Saccharomyces cerevisiae RPF2, Ribosome biogenesis protein RPF2 [P36160]

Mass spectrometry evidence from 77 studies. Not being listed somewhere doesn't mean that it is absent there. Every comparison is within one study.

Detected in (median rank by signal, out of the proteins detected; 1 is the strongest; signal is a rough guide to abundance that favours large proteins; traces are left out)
• cultured cells; #1100 of 3300 (68 studies, middle half 880 to 1400)

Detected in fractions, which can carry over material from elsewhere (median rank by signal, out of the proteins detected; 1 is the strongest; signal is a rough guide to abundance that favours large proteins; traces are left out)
• cultured cells, 78,000 g pellet; #240 of 2800 (1 study)
• cultured cells, 24,000 g pellet; #360 of 3400 (1 study)
• cultured cells, 12,000 g pellet; #510 of 3600 (1 study)
• cultured cells, nucleus; #530 of 3400 (1 study)
• cultured cells, 6,000 g pellet; #630 of 4000 (1 study)
• cultured cells, 1,000 g pellet; #650 of 3900 (1 study)
• cultured cells, cytosol; #580 of 2600 (1 study)
• cultured cells, 3,000 g pellet; #880 of 3900 (1 study)
• cultured cells, insoluble fraction; #780 of 2800 (1 study)
• cultured cells, chromatin; #1000 of 4300 (2 studies, 840 to 1200)

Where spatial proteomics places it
• nucleus; yeast cells

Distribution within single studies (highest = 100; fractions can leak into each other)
• fractions of cultured cells: 78,000 g pellet 100, 24,000 g pellet 64, 6,000 g pellet 47, 12,000 g pellet 47, down to cytosol 35

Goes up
• 30 min recovery vs YPE growth, wild type [Saccharomyces cerevisiae cells]: 1.5-fold (n=3)
• 2 h recovery vs YPE growth, wild type [Saccharomyces cerevisiae cells]: 2.1-fold (n=3)

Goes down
• tunicamycin (4 h) vs untreated [wild-type Saccharomyces cerevisiae cells grown in SCD medium]: 2-fold (n=4)
• tunicamycin (4 h) vs untreated, in rpn4 deletion cells [wild-type Saccharomyces cerevisiae cells grown in SCD medium]: 1.6-fold (n=4)
• 46 °C for 30 min vs 25 °C [soluble fraction of Saccharomyces cerevisiae cultures]: 5.7-fold (n=3)
• 42 °C for 60 min vs 25 °C, Hsf1-depleted Msn2/4-deleted cells [Saccharomyces cerevisiae cells]: 2.5-fold (n=3)
• 37 °C for 60 min vs 25 °C, Hsf1-depleted Msn2/4-deleted cells [Saccharomyces cerevisiae cells]: 2.3-fold (n=3)
• Hsf1 depletion with Msn2/Msn4 deletion vs wild type, at 37 °C for 60 min [Saccharomyces cerevisiae cells]: 2.2-fold (n=3)
• 42 °C for 30 min vs 25 °C, control strain [Saccharomyces cerevisiae anchor-away strain cells]: 1.5-fold (n=3)
• 42 °C for 30 min vs 25 °C, Hsf1-depleted Msn2/4-deleted cells [Saccharomyces cerevisiae anchor-away strain cells]: 1.7-fold (n=3)
• 2 ug/ml tunicamycin (3 h) vs untreated [whole-cell homogenate of Saccharomyces cerevisiae (strain SSY122) cells grown in SCD medium]: 1.8-fold (n=3)
• ethanol vs glucose as carbon source, wild type [Saccharomyces cerevisiae cells]: 1.9-fold (n=4)
• prior heat shock vs no heat shock, 1 h glucose starvation [haploid Saccharomyces cerevisiae cells grown in SCD medium]: 1.6-fold (n=4)

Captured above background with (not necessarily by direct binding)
• Sgo1-6His-3Flag pull-down vs untagged control [affinity purifications of Sgo1-6His-3Flag from Saccharomyces cerevisiae cells arrested in benomyl vs affinity purifications from Saccharomyces cerevisiae cells arrested in benomyl]: 4.2-fold (n=3)
• eIF2A-TAP pull-down vs total lysate input [Saccharomyces cerevisiae eIF2A-TAP strain with catalytic-dead Xrn1 (D206A), grown in YPGlu medium]: 3.4-fold (n=6)
• Prp43-TAP pull-down vs untagged control pull-down [TAP pull-downs from Saccharomyces cerevisiae BY4741 cells grown in YPD]: 7.8-fold (n=4)
• GFP-Mrp17 pull-down vs GFP alone [anti-GFP pull-downs from Saccharomyces cerevisiae cells expressing GFP, induced with galactose for 5 h]: 5.4-fold (n=4)
• FLAG-tagged Jlp2 pull-down vs HA-tagged Jlp2 control [anti-FLAG pull-downs from Saccharomyces cerevisiae cells]: 5.5-fold (n=4)